# Mus musculus Them6 – Protein THEM6

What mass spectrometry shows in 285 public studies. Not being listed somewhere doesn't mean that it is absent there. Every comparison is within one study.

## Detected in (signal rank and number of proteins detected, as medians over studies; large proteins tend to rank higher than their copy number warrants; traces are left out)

dorsal root ganglion	rank 800 of 7900 (3 studies, 600 to 1000)
MH22a cells	rank 940 of 6300 (1 study)
NSC-34 cells	rank 1200 of 6300 (1 study)
NCU10K cells	rank 940 of 3600 (1 study)
thymus	rank 1400 of 7800 (3 studies, 1200 to 1500)
spleen B cells	rank 1200 of 5900 (2 studies, 980 to 1500)
naive CD4+ T cells	rank 1100 of 4200 (2 studies, 890 to 1400)
Ba/F3 cells	rank 1300 of 5300 (2 studies, 1100 to 1500)
marginal zone B cells	rank 1300 of 4900 (1 study)
splenic marginal zone B cells	rank 1300 of 4900 (1 study)
Purkinje cells	rank 1000 of 2600 (1 study)
Neuro-2a cells	rank 1500 of 5200 (4 studies, 600 to 2500)
spinal cord	rank 1200 of 3500 (3 studies, 1100 to 2000)
B cells	rank 1700 of 6000 (3 studies, 1200 to 4800)
cortex	rank 1600 of 5400 (2 studies, 930 to 2300)
cardiomyocytes	rank 1600 of 5500 (1 study)
corpus callosum	rank 1600 of 5100 (2 studies)
T cells	rank 1700 of 6100 (3 studies, 1100 to 2700)
pancreatic cancer organoids	rank 1600 of 5100 (1 study)
hepatoma cells	rank 2100 of 8600 (1 study)
C2C12 cells	rank 1800 of 6100 (2 studies, 960 to 2600)
cerebellum	rank 1800 of 5700 (6 studies, 1100 to 3400)
nucleus pulposus	rank 1600 of 4300 (1 study)
activated CD4+ T cells	rank 1800 of 4600 (2 studies, 1700 to 1900)
cytotoxic T cells	rank 2100 of 6600 (5 studies, 2000 to 2900)
olfactory bulb	rank 1600 of 3600 (1 study)
C2C12 myotubes	rank 2000 of 5300 (2 studies, 880 to 3100)
thalamus	rank 2600 of 8800 (1 study)
brain endothelial cells	rank 1900 of 4900 (4 studies, 1600 to 2200)
activated B cells	rank 2400 of 7800 (2 studies, 2300 to 2600)
E0771 cells	rank 2100 of 6000 (1 study)
forebrain excitatory neurons	rank 1900 of 4700 (1 study)
Th17 cells	rank 2200 of 6000 (1 study)
J774A.1 cells	rank 2200 of 5900 (1 study)
CD8+ T cells	rank 2300 of 6700 (11 studies, middle half 1900 to 3000)
striatum	rank 2300 of 6700 (4 studies, 2100 to 2800)
tibialis anterior muscle	rank 1300 of 2000 (1 study)
brain	rank 2200 of 6000 (25 studies, middle half 1800 to 2600)
Hepa 1-6 cells	rank 2300 of 6100 (2 studies)
T-cell blasts	rank 1900 of 4100 (1 study)
NIH-3T3 cells	rank 2200 of 5400 (2 studies, 1900 to 2500)
retina	rank 2100 of 4800 (7 studies, 890 to 3500)
RAW264.7 cells	rank 2200 of 5300 (3 studies, 1600 to 2800)
mixed forebrain culture	rank 1800 of 3300 (1 study)
prefrontal cortex	rank 2300 of 5600 (4 studies, 1800 to 2800)
reticulocytes	rank 1600 of 2700 (1 study)
cerebral cortex	rank 2400 of 5600 (10 studies, middle half 1900 to 2900)
gastrocnemius muscle	rank 2000 of 4100 (3 studies, 1100 to 2100)
cerebral microvessels	rank 1500 of 2300 (1 study)
kidney glomerulus	rank 3000 of 8800 (1 study)
CD4+ T cells	rank 2700 of 7100 (6 studies, 1300 to 3800)
sciatic nerve	rank 2700 of 7000 (3 studies, 2700 to 3100)
pancreatic islets	rank 3000 of 8500 (2 studies, 2900 to 3100)
quadriceps muscle	rank 2100 of 4200 (2 studies, 2100 to 2200)
hippocampal graft (Homo sapiens with Mus musculus)	rank 2900 of 7600 (1 study)
skeletal muscle	rank 2700 of 6600 (2 studies, 2300 to 3200)
Y1 cells	rank 2000 of 3400 (1 study)
nucleus accumbens	rank 2500 of 5400 (1 study)
cortical neurons	rank 3200 of 8600 (1 study)
hippocampus	rank 2500 of 5000 (24 studies, middle half 2000 to 2800)
naive CD8+ T cells	rank 2400 of 4700 (2 studies)
MIN6 cells	rank 2600 of 5600 (2 studies, 2000 to 3300)
left ventricle	rank 2500 of 4900 (3 studies, 2000 to 3100)
LM3 cells	rank 2700 of 5800 (1 study)
right atrium	rank 2600 of 5500 (2 studies, 2000 to 3300)
pancreatic cancer cells	rank 3000 of 7100 (1 study)
soleus muscle	rank 2600 of 5000 (3 studies, 2100 to 2800)
hypothalamus	rank 3000 of 6700 (4 studies, 1400 to 4000)
left atrium	rank 2700 of 5300 (2 studies, 2000 to 3300)
fibroblasts	rank 2500 of 4800 (1 study)
lung	rank 3300 of 7900 (5 studies, 2900 to 3600)
immortalized macrophages	rank 2600 of 4900 (1 study)
ventral tegmental area	rank 2100 of 3200 (1 study)
dentate gyrus granule cell layer	rank 2300 of 3700 (1 study)
BMA3.1A7 cells	rank 2800 of 5500 (1 study)
hippocampal neurons	rank 3400 of 8000 (1 study)
neural retina	rank 3000 of 6200 (2 studies, 2900 to 3100)
mIMCD-3 cells	rank 2700 of 4700 (1 study)
activated splenocytes	rank 2800 of 5000 (1 study)
small cell lung cancer cells	rank 3000 of 5700 (1 study)
bone marrow	rank 3500 of 7600 (2 studies, 3300 to 3700)
spleen	rank 3500 of 7500 (9 studies, middle half 1600 to 3700)
MutuDC cells	rank 3300 of 6400 (1 study)
right ventricle	rank 2800 of 4800 (2 studies, 2200 to 3400)
glomerulus	rank 3500 of 7400 (2 studies, 2700 to 4300)
bone marrow pro/pre-B cells	rank 2700 of 4200 (1 study)
heart left ventricle	rank 3000 of 5100 (1 study)
spinal cord macrophages	rank 3800 of 8400 (1 study)
alveolar type 2 cells	rank 2600 of 3700 (1 study)
hippocampal CA pyramidal cell layer	rank 2600 of 3800 (1 study)
thoracic aorta	rank 3800 of 7900 (1 study)
jejunum	rank 3700 of 7600 (2 studies, 2400 to 5000)
bone marrow-derived macrophages	rank 3700 of 7200 (2 studies, 3600 to 3800)
subcutaneous adipose tissue	rank 4100 of 8700 (1 study)
gastric epithelial cells	rank 2900 of 4400 (1 study)
splenic red pulp macrophages	rank 3500 of 6400 (1 study)
brown adipose tissue	rank 3400 of 6100 (3 studies, 2600 to 4800)
hematopoietic progenitor cells	rank 3600 of 6600 (1 study)
GT1-7 cells	rank 2900 of 4200 (1 study)
midbrain	rank 3200 of 5100 (1 study)
heart	rank 3200 of 5200 (8 studies, middle half 2600 to 3400)
kidney tubules	rank 3600 of 6600 (1 study)
colon	rank 4300 of 9400 (2 studies, 4000 to 4600)
glomeruli	rank 4600 of 9700 (1 study)
kidney	rank 3700 of 6300 (8 studies, middle half 3300 to 3700)
liver-recruited macrophages	rank 3200 of 4600 (1 study)
cortical astrocytes	rank 3800 of 6500 (1 study)
embryonic stem cells	rank 3400 of 5000 (3 studies, 2600 to 3900)
visceral adipose tissue	rank 4500 of 8700 (1 study)
forebrain	rank 4200 of 7600 (1 study)
blood myeloid cells	rank 3800 of 6000 (1 study)
microglia	rank 4200 of 7400 (1 study)
AML cells	rank 3700 of 5600 (1 study)
hepatocytes	rank 4400 of 7700 (2 studies, 4100 to 4600)
testis	rank 4200 of 7200 (1 study)
BV-2 cells	rank 4300 of 7100 (2 studies, 3700 to 4800)
immortalized bone marrow-derived macrophages	rank 4000 of 6300 (1 study)
lymph node T cells	rank 4300 of 7000 (1 study)
embryonic fibroblasts	rank 4300 of 6900 (5 studies, 2300 to 5200)
IMG microglial cells	rank 4600 of 7700 (2 studies, 4300 to 4900)
spermatocytes	rank 4400 of 7000 (1 study)
forearm bone	rank 4300 of 6400 (1 study)
Th2 cells	rank 4600 of 7200 (2 studies, 4500 to 4700)
stomach	rank 4700 of 7400 (2 studies, 4600 to 4900)
podocytes	rank 4800 of 7400 (1 study)
pancreas	rank 5000 of 7900 (1 study)
liver	rank 5300 of 8600 (6 studies, 4600 to 5900)
spinal cord stem cell cultures	rank 5200 of 7700 (1 study)
primary neurons	rank 6100 of 9200 (1 study)

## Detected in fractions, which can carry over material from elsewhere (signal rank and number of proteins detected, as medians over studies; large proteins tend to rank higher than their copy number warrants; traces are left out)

lung, extracellular vesicles	rank 470 of 2600 (1 study)
brain, extracellular vesicles	rank 770 of 3700 (1 study)
bone marrow, membranes	rank 1300 of 8500 (1 study)
brain microvessels, microvascular fragments	rank 1700 of 9100 (1 study)
cerebral cortex, synaptosomes	rank 1600 of 6400 (2 studies, 1400 to 1900)
mesothelial cells, membranes	rank 1700 of 6000 (1 study)
hippocampus, synaptosomes	rank 2100 of 8100 (1 study)

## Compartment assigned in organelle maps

endoplasmic reticulum and golgi apparatus (UniProt gives secreted)	E14TG2a cells

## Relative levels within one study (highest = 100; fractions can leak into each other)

brain 100, kidney 39, liver 31
brain 100, spleen 34, lung 33, bone marrow 29, down to large intestine 10
dorsal root ganglion 100, dorsal spinal cord 63, sciatic nerve 17, paw skin 4
fractions of 4T1 cells: blebbisomes 100, 2800 g pellet 64, large extracellular vesicles 34, motile vesicles 31

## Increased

splenic follicular B cells from mice, sorted and activated in culture with anti-IgM and IL-4 for 24 h; Myc knockout vs control: 1.5x (n=3)
brain of C57BL/6J mice; 4 weeks vs 1 week of age: 6.5x (n=9)
EpCAM+ colonic epithelial cells sorted from distal colon of C57BL/6 mice; wild-type C. rodentium-attached cells (6 dpi) vs uninfected: 1.7x (n=3)
EpCAM+ colonic epithelial cells sorted from distal colon of C57BL/6 mice; CRM12 C. rodentium-attached cells (6 dpi) vs uninfected: 1.5x (n=3)
mouse embryonic fibroblasts and early iPSC colonies during reprogramming with Yamanaka factors; day 3 vs day 0 of reprogramming, wild-type: quantified only in WT day 3 (n=3)
mouse embryonic fibroblasts and early iPSC colonies during reprogramming with Yamanaka factors; day 3 vs day 0 of reprogramming, CYLD-deficient: 2.8x (n=3)
mouse embryonic stem cells (E14TG2a) differentiated towards epiblast-like cells; 48 h of epiblast-like cell induction vs untreated: 2.8x (n=4)
mouse embryonic stem cells (E14TG2a) differentiated towards epiblast-like cells; 72 h of epiblast-like cell induction vs untreated: 2.6x (n=4)
hearts of mice; Rbm20-R636Q homozygous (DCM) vs wild type, both given PBS: 1.4x (n=4)
kidney of C57BL/6J mice; 4 weeks vs 1 week of age: 4.1x (n=10)
liver of mice; CDAHFD vs regular chow: 1.8x (n=6)
cytoplasmic fraction of livers from 3-month-old C57BL/6 mice; hepatocyte-specific Atg7 knockout vs control: 29x
cytoplasmic fraction of livers from 3-month-old C57BL/6 mice; hepatocyte Atg7 knockout with p62 S351A vs control: 9.9x
quiescent primary lung fibroblasts from mice, grown to confluence in culture; 450 mOsm/l medium vs 350 mOsm/l control, both at 37 °C: 1.4x (n=2)
mouse embryonic fibroblast (MEF) cells; osmotic stress (sucrose 450 mosm/L, 24 h) vs control medium, both mock transfected: 3x (n=5)
mouse embryonic fibroblast (MEF) cells; osmotic stress (sucrose 450 mosm/L, 24 h) vs control medium, both Bpgm knockdown: 2.5x (n=5)
CD11b-positive microglia isolated from cerebrum of mice; APP NL-G-F knock-in vs wild type, 12 months old: 1.7x (n=3)
primary myoblasts isolated from mouse gastrocnemius muscle and expanded in culture; ERK inhibitor (24 h) vs DMSO: 2.8x (n=3)
sorted male germ cells from mouse testis; round spermatids vs late diplotene spermatocytes: 2.8x (n=3)
spleen of C57BL/6J mice; 4 weeks vs 1 week of age: 2.1x (n=10)

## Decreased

primary B cells from mouse lymph nodes, activated in culture; LPS + IL-4 stimulation vs naive: 1.7x (n=3)
primary B cells from mouse lymph nodes; activated vs naive: 1.7x (n=3)
B cells purified from lymph nodes of adult C57BL/6 mice; anti-CD40 + IL-4 (40 h) vs naive: 2x (n=3)
B cells purified from lymph nodes of adult C57BL/6 mice; anti-IgM (40 h) vs naive: 1.7x (n=3)
B cells purified from lymph nodes of adult C57BL/6 mice; anti-IgM + anti-CD40 + IL-4 (40 h) vs naive: 3.3x (n=3)
B cells purified from lymph nodes of adult C57BL/6 mice; anti-IgM + IL-4 (40 h) vs naive: 3.9x (n=3)
C2C12 mouse myoblast cells; Zbed6 knockout vs wild type: 2x
primary CD4+ T cells from mice transduced with a Foxk1 vector vs primary CD4+ T cells from mice transduced with an empty vector; FOXK1 overexpression vs empty vector, both activated with CD3/CD28 for 48 h: 1.6x (n=4)
duodenum of adult MCPT5WT x ST2f/f littermate control mice; Hpb infection (day 14) vs naive, in control mice: 1.6x (n=4)
duodenum of adult MCPT5Cre x ST2f/f mast cell ST2 conditional knockout mice; Hpb infection (day 14) vs naive, in mast cell ST2 cKO mice: 1.8x (n=4)
mouse EPP2 pancreatic cancer cells with doxycycline-induced Cas9; Elp3 knockout vs control, both DMSO: 1.6x (n=5)
mouse EPP2 pancreatic cancer cells with doxycycline-induced Cas9; 50 nM rapamycin (40 h) vs DMSO in control cells: 1.5x (n=5)
mouse EPP2 pancreatic cancer cells with doxycycline-induced Cas9; 50 nM rapamycin (40 h) vs DMSO in Ctu1 knockout cells: 1.5x (n=5)
mouse embryonic stem cell-derived gastruloids; 48 h vs 0 h: 1.6x (n=3)
mouse embryonic stem cell-derived gastruloids; 72 h vs 0 h: 2.1x (n=3)
mouse embryonic stem cell-derived gastruloids; 120 h vs 0 h: quantified only in 0 h (n=3)
ileum of mice; treated vs untreated: quantified only in ileum untreated (n=8)
cytoplasmic fraction of livers from 3-month-old C57BL/6 mice; p62 S351A knock-in vs p62 wild type, both with hepatocyte Atg7 knockout: 3x
cytoplasmic fraction of livers from 3-month-old C57BL/6 mice; p62 T352A knock-in vs p62 wild type, both with hepatocyte Atg7 knockout: 26x
lung tissue of mice; bleomycin vs saline, in Vcan heterozygous mice: 1.9x (n=3)
mouse MH22a hepatoma cells; tirapazamine-resistant subline (kept in 5 µM tirapazamine) vs parental line: 1.6x (n=3)
phagosomes isolated from RAW264.7 mouse macrophages; IFN-γ activation vs resting: 2.2x (n=3)
retina of Oat mutant mouse line; Oat knockout vs heterozygous: 1.7x (n=4)
right ventricle of mice; Pkp2 conditional knockout vs control: 1.5x (n=5)

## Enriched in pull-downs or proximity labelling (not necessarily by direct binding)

anti-FLAG pull-downs from hippocampus of P150 mice; PSD95-FLAG pull-down vs no-FLAG control: quantified only in P150 hippocampus WT (n=3)
anti-HA pull-downs from mouse N2a cells stably expressing HA-FLAG-tagged proteins; HA-FLAG-CCNF pull-down vs HA-FLAG-TBC1D7 pull-down: 2.2x (n=3)

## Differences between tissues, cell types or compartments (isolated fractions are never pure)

Mus musculus; isolated brain endothelial cells vs full brain tissue: 1.7x lower (n=4)
Mus musculus; dorsal spinal cord vs dorsal root ganglia: 1.6x lower (n=6)
Mus musculus; kidney vs brain: 2.6x lower (n=2)
Mus musculus nuclear extract; kidney vs liver, ZT10: 8x higher (n=3)
Mus musculus; liver vs brain: 3.2x lower (n=2)
Mus musculus nuclear extract; lung vs liver, ZT7: 4.7x higher (n=3)
Mus musculus nuclear extract; lung vs liver, ZT10: 3.7x higher (n=3)
Mus musculus; pDC vs cDC1: 6x higher (n=4)
Mus musculus; pDC vs cDC2: 4.4x higher (n=4)
heart tissue of mice; right atrium vs right ventricle: 1.8x higher (n=3)
Mus musculus T-cell blasts; TIS vs parental cell lysate: 6.7x lower (n=3)